**Ppp4r3a Serine/threonine-protein phosphatase 4 regulatory subunit 3A, Mus musculus**

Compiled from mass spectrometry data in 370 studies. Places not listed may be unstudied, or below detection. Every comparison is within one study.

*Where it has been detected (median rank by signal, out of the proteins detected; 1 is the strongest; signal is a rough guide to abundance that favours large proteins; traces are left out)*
B16 cells: no. 620 of 5600 (1 study)
LLC cells: no. 900 of 5500 (1 study)
somites: no. 1100 of 7500 (1 study)
anterior presomitic mesoderm: no. 1100 of 7500 (1 study)
posterior presomitic mesoderm: no. 1100 of 7400 (1 study)
Th17 cells: no. 1000 of 6000 (1 study)
embryo head: no. 1200 of 7400 (1 study)
MutuDC cells: no. 1100 of 6400 (1 study)
blood progenitor cells: no. 1300 of 8300 (1 study)
spermatocytes: no. 1200 of 7000 (1 study)
neocortex: no. 1100 of 5100 (1 study)
lymph node T cells: no. 1300 of 7000 (1 study)
T cells: no. 1300 of 6100 (3 studies, 1200 to 1900)
spinal cord stem cell cultures: no. 1200 of 4900 (1 study)
embryo: no. 1300 of 5700 (1 study)
gastruloids: no. 1200 of 5000 (1 study)
Hoxb8 progenitor cells: no. 1200 of 4800 (1 study)
forebrain excitatory neurons: no. 1200 of 4700 (1 study)
thoracic aorta: no. 1600 of 7900 (1 study)
head: no. 1400 of 5800 (1 study)
muscle satellite cells: no. 960 of 2700 (1 study)
B16-F10 cells: no. 1600 of 7400 (1 study)
immortalized macrophages: no. 1300 of 4900 (1 study)
forebrain: no. 1700 of 7600 (1 study)
embryonic stem cells: no. 1400 of 5000 (24 studies, middle half 1200 to 1800)
spleen B cells: no. 1500 of 5900 (2 studies, 1500 to 1600)
mini-oocytes: no. 1500 of 6000 (1 study)
iKras PDAC cells: no. 1400 of 5100 (1 study)
pancreatic cancer organoids: no. 1400 of 5100 (1 study)
inhibitory forebrain neurons: no. 1200 of 3800 (1 study)
spermatogonia: no. 1600 of 5900 (2 studies, 1400 to 1800)
activated B cells: no. 1800 of 7800 (2 studies, 1700 to 1900)
KPK cells: no. 1300 of 3700 (1 study)
tenocytes: no. 1700 of 6200 (1 study)
neuroblastoma tumor: no. 2000 of 8200 (2 studies, 1900 to 2000)
thymus: no. 1900 of 7800 (3 studies, 1100 to 2500)
retinal progenitor cells: no. 1500 of 4700 (1 study)
blood myeloid cells: no. 1700 of 6000 (1 study)
AML cells: no. 1600 of 5600 (1 study)
bone marrow pro/pre-B cells: no. 1400 of 4200 (1 study)
spinal cord macrophages: no. 2000 of 8400 (1 study)
activated splenocytes: no. 1600 of 5000 (1 study)
pluripotent stem cells: no. 1900 of 7000 (1 study)
Th2 cells: no. 1900 of 7200 (2 studies, 1500 to 2400)
leukemia stem cells: no. 1800 of 6100 (2 studies, 1500 to 2100)
B cells: no. 1800 of 6000 (3 studies, 600 to 1800)
lung neutrophils: no. 1500 of 4000 (2 studies, 470 to 2400)
cytotoxic T cells: no. 1900 of 6600 (5 studies, 1400 to 2400)
preCFU-E bone marrow progenitors: no. 1600 of 4400 (1 study)
KP-1 cells: no. 1400 of 3600 (1 study)
neural progenitor cells: no. 1600 of 4600 (2 studies, 1400 to 1900)
pancreatic epithelial cells: no. 1800 of 5400 (1 study)
MIN6 cells: no. 1900 of 5600 (2 studies, 1800 to 1900)
spinal cord neural stem cells: no. 1800 of 5400 (1 study)
LM3 cells: no. 1900 of 5800 (1 study)
IMG microglial cells: no. 2200 of 7700 (2 studies, 2100 to 2300)
CD4+ T cells: no. 2200 of 7100 (7 studies, 1600 to 2600)
ovary: no. 2100 of 6900 (2 studies, 1800 to 2500)
T-cell blasts: no. 1700 of 4100 (1 study)
colon epithelial cells: no. 2000 of 5800 (4 studies, 1300 to 2500)
glomeruli: no. 2600 of 9700 (1 study)
BV-2 cells: no. 2100 of 6200 (3 studies, 1800 to 3200)
fibroblasts: no. 2400 of 7900 (1 study)
microglia: no. 2100 of 6100 (8 studies, middle half 1800 to 2600)
embryonic cerebral cortex: no. 2100 of 6200 (2 studies, 2100 to 2200)
preMegE bone marrow progenitors: no. 1800 of 4200 (1 study)
bone marrow neutrophils: no. 1700 of 3800 (2 studies, 1500 to 1800)
CD8+ T cells: no. 2200 of 6700 (12 studies, middle half 1800 to 2600)
lung tumor: no. 2000 of 5500 (1 study)
pre-B cells: no. 1500 of 3000 (2 studies, 1400 to 1600)
bone marrow inflammatory monocytes: no. 2200 of 6700 (1 study)
lung adenocarcinoma cells: no. 2000 of 5500 (1 study)
marginal zone B cells: no. 1900 of 4900 (1 study)
back skin dermis: no. 1200 of 1900 (1 study)
splenic marginal zone B cells: no. 1900 of 4900 (1 study)
Ba/F3 cells: no. 2000 of 4900 (3 studies, 1600 to 2200)
muscle stem cells: no. 2200 of 5900 (2 studies, 2000 to 2400)
naive CD8+ T cells: no. 2000 of 4700 (2 studies, 1600 to 2300)
preosteoclasts: no. 2100 of 5600 (1 study)
spleen: no. 2500 of 7500 (9 studies, middle half 2300 to 2700)
intestinal organoids: no. 2100 of 5300 (2 studies, 1800 to 2400)
podocytes: no. 2500 of 7400 (1 study)
neural retina: no. 2300 of 6200 (2 studies, 1700 to 2900)
MPC3 cells: no. 1500 of 2500 (1 study)
mIMCD-3 cells: no. 2100 of 5100 (2 studies, 1800 to 2500)
cultured microglia: no. 2500 of 7000 (1 study)
C2C12 cells: no. 2300 of 6100 (2 studies, 2300 to 2400)
immortalized bone marrow-derived macrophages: no. 2100 of 5100 (3 studies, 1700 to 3400)
kidney medullary cells: no. 2000 of 4200 (1 study)
mast cells: no. 2500 of 6600 (1 study)
neural stem cells: no. 1900 of 4000 (3 studies, 1300 to 2500)
ear dermis: no. 1400 of 2000 (1 study)
peritoneal mast cells: no. 2100 of 4700 (1 study)
ileum: no. 2400 of 6100 (1 study)
peritoneal exudate cells: no. 2100 of 4700 (1 study)
distal colon: no. 2400 of 6000 (1 study)
hepatocytes: no. 2600 of 7100 (2 studies, 2300 to 3000)
bone marrow: no. 2700 of 7600 (2 studies)
cardiac outflow tract: no. 2500 of 6200 (1 study)
testis: no. 2500 of 6600 (6 studies, 1900 to 3800)
NCU10K cells: no. 1900 of 3600 (1 study)
bone marrow monocytes: no. 2000 of 4100 (1 study)
natural killer cells: no. 2100 of 4600 (2 studies, 1300 to 3000)
skin fibroblasts: no. 2300 of 5400 (1 study)
cortical cultures (Mus musculus with Human alphaherpesvirus 1): no. 2000 of 4100 (1 study)
midbrain: no. 2200 of 5100 (1 study)
proximal colon: no. 2400 of 5900 (1 study)
hematopoietic progenitor cells: no. 2600 of 6600 (1 study)
embryonic fibroblasts: no. 2600 of 6500 (17 studies, middle half 1900 to 3100)
granulosa cells: no. 1800 of 3200 (1 study)
hepatoma cells: no. 3000 of 8600 (1 study)
blood basophils: no. 2000 of 3700 (1 study)
bone marrow-derived dendritic cells: no. 1900 of 3200 (1 study)
round spermatids: no. 2600 of 6100 (2 studies, 2100 to 3200)
Hepa 1-6 cells: no. 3000 of 7800 (1 study)
spleen T cells: no. 1900 of 3300 (1 study)
striatum: no. 2800 of 7000 (2 studies, 2300 to 3300)
intestine: no. 3000 of 7600 (3 studies, 2200 to 4600)
glomerulus: no. 2200 of 4100 (2 studies, 2100 to 2300)
cortical neurons: no. 2700 of 6200 (4 studies, 2600 to 4100)
Hoxb8-derived neutrophils: no. 2200 of 3900 (1 study)
small cell lung cancer cells: no. 2700 of 5700 (1 study)
bEnd.3 cells: no. 2600 of 5600 (1 study)
pancreatic islets: no. 3000 of 7200 (4 studies, 2300 to 3900)
RAW264.7 cells: no. 2600 of 5100 (4 studies, 420 to 3900)
BMA3.1A7 cells: no. 2700 of 5500 (1 study)
liver sinusoidal endothelial cells: no. 2900 of 6500 (1 study)
liver: no. 2800 of 5700 (42 studies, middle half 2400 to 3400)
cortical cultures: no. 2400 of 4200 (1 study)
naive CD4+ T cells: no. 2100 of 3100 (1 study)
blastocyst: no. 2500 of 4400 (3 studies, 2000 to 3000)
jejunum: no. 3300 of 7600 (2 studies, 3300 to 3400)
NIH-3T3 cells: no. 2600 of 4900 (5 studies, 2300 to 2800)
back skin: no. 2300 of 3600 (1 study)
lung fibroblasts: no. 3200 of 7100 (1 study)
nucleus accumbens: no. 2800 of 5400 (1 study)
lineage-negative bone marrow cells: no. 2400 of 4000 (1 study)
retina: no. 2800 of 5400 (6 studies, 1400 to 3300)
epididymal white adipose tissue: no. 3200 of 6700 (2 studies, 2600 to 3800)
E0771 cells: no. 3000 of 6000 (1 study)
bone marrow-derived macrophages: no. 3200 of 6400 (4 studies, 2600 to 3600)
colon: no. 3100 of 6100 (6 studies, 1500 to 3500)
large intestine: no. 3400 of 7300 (1 study)
osteoclasts: no. 2400 of 3400 (1 study)
full-grown oocytes: no. 2600 of 4200 (1 study)
small intestine: no. 3200 of 6000 (2 studies, 3100 to 3200)
heart left ventricle: no. 2900 of 5100 (2 studies, 2300 to 3600)
lung: no. 3600 of 7400 (8 studies, middle half 3000 to 3900)
Paneth cells: no. 2800 of 4600 (1 study)
γδT17 cells: no. 3200 of 6100 (1 study)
kidney glomerulus: no. 3900 of 8800 (1 study)
J774A.1 cells: no. 3200 of 5900 (1 study)
CLU177 cells: no. 2700 of 4100 (1 study)
Hoxb8-derived macrophages: no. 3000 of 5100 (2 studies, 2300 to 3700)
cerebellum: no. 3400 of 6500 (4 studies, 2800 to 4200)
CGR8 cells: no. 3300 of 6000 (1 study)
cancer-associated fibroblasts: no. 3100 of 5500 (1 study)
pancreatic cancer cells: no. 3600 of 7100 (1 study)
primary myoblasts: no. 3300 of 6000 (1 study)
GT1-7 cells: no. 2600 of 3700 (1 study)
reprogrammed hepatocytes: no. 2600 of 3800 (1 study)
cerebral cortex: no. 3600 of 7100 (4 studies, 2600 to 4000)
MEF cells: no. 3100 of 5100 (1 study)
kidney: no. 3300 of 5900 (14 studies, middle half 3100 to 3500)
peritoneal macrophages: no. 3600 of 6800 (1 study)
splenic red pulp macrophages: no. 3500 of 6400 (1 study)
Paneth cells (Mus musculus with Salmonella enterica): no. 3000 of 4600 (1 study)
alveolar macrophages: no. 2800 of 4000 (1 study)
stomach: no. 3900 of 7700 (3 studies, 3800 to 3900)
colon (Mus musculus with Citrobacter rodentium): no. 3100 of 4700 (1 study)
astrocytes: no. 3700 of 6800 (2 studies, 3700 to 3800)
heart: no. 3700 of 6500 (3 studies, 980 to 4000)
thalamus: no. 4400 of 8800 (1 study)
colon epithelium (Mus musculus with Citrobacter rodentium): no. 3800 of 6300 (1 study)
brain endothelial cells: no. 3600 of 5500 (3 studies, 1800 to 3800)
brain: no. 3900 of 6300 (12 studies, middle half 3500 to 4500)
femur: no. 3900 of 6200 (1 study)
pancreas: no. 4300 of 7400 (2 studies, 4200 to 4500)
brown adipose tissue: no. 4200 of 7000 (2 studies, 3800 to 4600)
prefrontal cortex: no. 4000 of 6200 (1 study)
right atrium: no. 3800 of 5500 (1 study)
subcutaneous adipose tissue: no. 4800 of 8700 (1 study)
skeletal muscle: no. 4500 of 7500 (2 studies, 4400 to 4500)
hippocampus: no. 4300 of 6800 (7 studies, 2600 to 5100)
cortex: no. 4200 of 6700 (1 study)
visceral adipose tissue: no. 4800 of 8700 (1 study)
forearm bone: no. 4100 of 6400 (1 study)
primary neurons: no. 5000 of 9200 (1 study)
intestinal epithelial cells: no. 4500 of 7300 (1 study)
dorsal root ganglion: no. 5000 of 8800 (2 studies, 4400 to 5500)
pelvis: no. 4200 of 6100 (1 study)
hippocampal neurons: no. 4700 of 7300 (2 studies, 4600 to 4800)
adipose tissue: no. 4400 of 6500 (1 study)
kidney tubules: no. 4500 of 6600 (1 study)
gonadal white adipocytes: no. 5100 of 7600 (1 study)

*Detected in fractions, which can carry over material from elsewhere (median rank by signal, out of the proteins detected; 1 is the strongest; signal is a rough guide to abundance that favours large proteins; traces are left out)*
cerebral cortex, cytosol: no. 440 of 8200 (1 study)
hippocampus, cytosol: no. 560 of 7800 (1 study)
embryonic stem cells, chromatin: no. 630 of 3500 (3 studies, 560 to 1200)
early differentiated embryonic stem cells, chromatin: no. 790 of 4200 (1 study)
stem cells, chromatin: no. 860 of 4600 (1 study)
embryonic stem cells, nucleus: no. 1000 of 4200 (1 study)
epiblast stem cells, chromatin: no. 1000 of 4000 (1 study)
embryonic stem cells, cytosol: no. 930 of 3300 (1 study)
bone marrow, cytoplasm: no. 1500 of 7300 (1 study)
C2C12 cells, nucleus: no. 1500 of 5800 (1 study)
pluripotent stem cells, chromatin: no. 1600 of 5600 (1 study)
C2C12 cells, cytoplasm: no. 1900 of 6900 (1 study)

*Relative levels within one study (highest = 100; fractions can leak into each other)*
thymus 100, spleen 40
paw skin 100, dorsal root ganglion 73, dorsal spinal cord 46, sciatic nerve 44
fractions of neural stem cells: cytosol 100, whole 48, nucleus 11

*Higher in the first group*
8-cell embryo vs 4-cell embryo — mouse oocytes and preimplantation embryos — 2× (n=3)
blastocyst vs full-grown oocyte — blastocysts from C57BL/6J female x PWK/PhJ male mice, cultured in vitro from 8-cell embryos vs full-grown oocytes of C57BL/6J female mice — quantified only in Blastocyst (n=2)
LPS (24 h) vs untreated, in MARCKS knockout cells — immortalized mouse macrophages with CRISPR MARCKS knockout — 1.7× (n=3)
poly(I:C) (10 µg/ml, 24 h) vs untrained — macrophages differentiated in culture from mouse Hoxb8 progenitors with M-CSF — 1.6× (n=4)
4F mini-oocytes (day 21) vs in vivo fully grown oocytes — oocyte-like cells (mini-oocytes) induced in culture from mouse embryonic stem cells vs fully grown oocytes collected from ovaries of mice — 4.2× (n=3)
8F mini-oocytes (day 21) vs in vivo fully grown oocytes — oocyte-like cells (mini-oocytes) induced in culture from mouse embryonic stem cells vs fully grown oocytes collected from ovaries of mice — 3.3× (n=3)

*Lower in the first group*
4 weeks vs 1 week of age — brain of C57BL/6J mice — 1.6× (n=9)
day 4 neutrophils vs day 0 progenitors, control cells — neutrophils differentiated from mouse Hoxb8 cells for 4 days vs mouse Hoxb8 cell-derived progenitors, before differentiation — 2.2× (n=3)
4 weeks vs 1 week of age — kidney of C57BL/6J mice — 1.7× (n=10)
hepatocyte-specific HyD-LIR-Venus expression (Alb-Cre) vs HyD-LIR flox/flox control without Cre — livers of 5-week-old HyD-LIR flox/flox mice — 1.4×
IgE and IL-4 vs untreated — cultured primary mouse mast cells — 1.7× (n=4)
E15.5 vs E14 — neocortex lysate of CD-1 mice — 1.5× (n=3)
postnatal day 15 vs day 10 — oocytes isolated from mouse ovaries — 2.2× (n=6)

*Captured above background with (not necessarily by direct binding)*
microcystin-LR beads vs empty beads, double knockout cells — microcystin-LR bead pull-downs from mouse embryonic fibroblasts — 3.7× (n=3)
BirA*-Roquin-1 pull-down vs BirA* alone — streptavidin pull-downs of BirA*-fusion proximity labeling in mouse embryonic fibroblasts (MEFs) — 2.3× (n=4)
EdU pulse-chase (2 h) vs DMSO control with 2 h chase — streptavidin pull-downs of EdU-labelled DNA-bound proteins from murine polyomavirus-infected C57 mouse embryonic fibroblasts — 5.2× (n=5)
mTurbo-RBM7 (10 min biotin) vs untagged cells (10 min biotin) — streptavidin pull-downs from mouse embryonic stem cells — quantified only in RBM7 10 min (n=3)

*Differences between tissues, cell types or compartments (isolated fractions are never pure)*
kidney vs liver, ZT4 — Mus musculus nuclear extract — 2.2× lower (n=3)
liver vs brain — Mus musculus — 1.4× higher (n=2)
lung vs liver, ZT7 — Mus musculus nuclear extract — 1.8× lower (n=3)
nucleus vs whole cell input — mouse neural stem cells — 4.4× lower (n=4)
nucleus vs cytosol — mouse neural stem cells — 9.1× lower (n=4)
outer nuclear layer vs photoreceptor segments, in control mice — Mus musculus — 13× higher (n=6)
TIS vs parental cell lysate — Mus musculus T-cell blasts — 3× lower (n=3)
exosomes vs parental cell lysate — Mus musculus T-cell blasts — 6.8× lower (n=3)
TIS vs parental cell lysate — Mus musculus T-cell blasts — 4.1× lower (n=3)
thymus vs spleen — Mus musculus — 2.1× higher (n=3)

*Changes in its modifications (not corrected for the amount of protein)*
S117 and/or S126 phosphorylation (Q6P2K6): Ybx1 shRNA knockdown vs non-targeting shRNA — mouse Ba/F3 pro-B cells expressing JAK2 V617F — 1.8× lower (n=4)
S126 phosphorylation (Q6P2K6): Fgfr2 lacking exon 18 fused to Bicc1 vs full-length Fgfr2 fused to Bicc1 — mouse NMuMG mammary epithelial cells stably expressing the indicated construct — 4.9× lower (n=3)
S127 phosphorylation (Q6P2K6): Ybx1 shRNA knockdown vs non-targeting shRNA — mouse Ba/F3 pro-B cells expressing JAK2 V617F — 1.6× lower (n=4)
S127 phosphorylation (Q6P2K6): Fgfr2 lacking exon 18 overexpression vs GFP — mouse NMuMG mammary epithelial cells stably expressing the indicated construct — 2.5× higher (n=4)
S685 phosphorylation (Q6P2K6): 32 °C vs 37 °C, both in 350 mOsm/l medium — quiescent primary lung fibroblasts from mice, grown to confluence in culture — 1.3× lower (n=2)
S728 phosphorylation (Q6P2K6): EPO vs untreated, wild-type JAK2 — mouse Ba/F3 pro-B cells expressing JAK2 — 3.6× higher (n=4)
S755 phosphorylation (Q6P2K6): quizartinib (24 h) vs untreated — mouse Ba/F3 cells expressing FLT3-ITD with the insertion in the tyrosine kinase domain — 2.7× higher (n=4)
S758 phosphorylation (Q6P2K6): ruxolitinib and EPO vs EPO alone, wild-type JAK2 — mouse Ba/F3 pro-B cells expressing JAK2 — 1.5× higher (n=4)